PI 16:0_20:5

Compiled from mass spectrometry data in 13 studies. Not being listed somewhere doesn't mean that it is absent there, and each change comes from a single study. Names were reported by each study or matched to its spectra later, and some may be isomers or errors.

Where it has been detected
- liver (Mus musculus) [3 studies]
- basal ganglia (Mus musculus) [2 studies]
- cerebellum (Mus musculus) [2 studies]
- cerebral cortex (Mus musculus) [2 studies]
- hippocampus (Mus musculus) [2 studies]
- hypothalamus (Mus musculus) [2 studies]
- medulla (Mus musculus) [2 studies]
- midbrain (Mus musculus) [2 studies]
- olfactory bulb (Mus musculus) [2 studies]
- pons (Mus musculus) [2 studies]
- thalamus (Mus musculus) [2 studies]
- skeletal muscle (Danio rerio) [1 study]
- HEK293 cells (Homo sapiens) [1 study]
- RCC4 cells (Homo sapiens) [1 study]
- MCF10A cells (Homo sapiens) [1 study]
- heart (Mus musculus) [1 study]
- C2C12 cells (Mus musculus) [1 study]
- adrenal gland (Mus musculus) [1 study]
- brain (Mus musculus) [1 study]
- brown adipose tissue (Mus musculus) [1 study]
- ear skin (Mus musculus) [1 study]
- eye (Mus musculus) [1 study]
- kidney (Mus musculus) [1 study]
- skeletal muscle (Mus musculus) [1 study]
- small intestine (Mus musculus) [1 study]
- testis (Mus musculus) [1 study]
- white adipose tissue (Mus musculus) [1 study]
- lung airways (Mus musculus) [1 study]
- bone marrow-derived macrophages (Mus musculus) [1 study]
- optic tectum (Xenopus laevis) [1 study]

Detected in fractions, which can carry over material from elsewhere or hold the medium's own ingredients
- heart, mitochondria (Mus musculus) [1 study]

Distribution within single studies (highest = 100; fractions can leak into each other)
- Mus musculus: cerebellum 100, olfactory bulb 60, hypothalamus 55, thalamus 51, down to basal ganglia 29

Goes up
- Fads2 knockout vs wild type, in adrenal gland of 8-10 week old male C57BL/6J mice: 6.9x (n=3)
- LPS plus IFNγ vs untreated, in bone marrow-derived macrophages from mice: 3.6x (n=4)
- Fads2 knockout vs wild type, in brain of 8-10 week old male C57BL/6J mice: 4.7x (n=3)
- Fads2 knockout vs wild type, in brown adipose tissue of 8-10 week old male C57BL/6J mice: 6.5x (n=3)
- 16 weeks vs 3 weeks old, in cerebellum of male and female C57BL/6NCrl mice: 1.8x (n=16)
- Fads2 knockout vs wild type, in ear skin of 8-10 week old male C57BL/6J mice: 1.9x (n=3)
- Fads2 knockout vs wild type, in eye of 8-10 week old male C57BL/6J mice: 2.7x (n=3)
- Fads2 knockout vs wild type, in kidney of 8-10 week old male C57BL/6J mice: 4.4x (n=3)
- Fads2 knockout vs wild type, in liver of 8-10 week old male C57BL/6J mice: 8.9x (n=3)
- omega-6/omega-3 ratio 1:2 vs 1:1 supplementation, in wild-type cells, in human MCF-10A mammary epithelial cells: 1.9x (n=5)
- Fads2 knockout vs wild type, in skeletal muscle of 8-10 week old male C57BL/6J mice: 1.8x (n=3)
- Fads2 knockout vs wild type, in testis of 8-10 week old male C57BL/6J mice: 5.4x (n=3)
- Fads2 knockout vs wild type, in white adipose tissue of 8-10 week old male C57BL/6J mice: 2.8x (n=3)

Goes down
- omega-6/omega-3 ratio 10:1 vs 1:1 supplementation, in wild-type cells, in human MCF-10A mammary epithelial cells: 50000x (n=5)
- omega-6/omega-3 ratio 10:1 vs 1:1 supplementation, in PIK3CA H1047R/+ cells, in human MCF-10A mammary epithelial cells: 7600x (n=5)

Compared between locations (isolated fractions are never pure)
- cerebellum vs cerebral cortex, in brain regions of 92-week-old wild-type C57BL/6N mice: 3.4x higher (n=16)
- olfactory bulb vs cerebral cortex, in brain regions of 92-week-old wild-type C57BL/6N mice: 2x higher (n=15)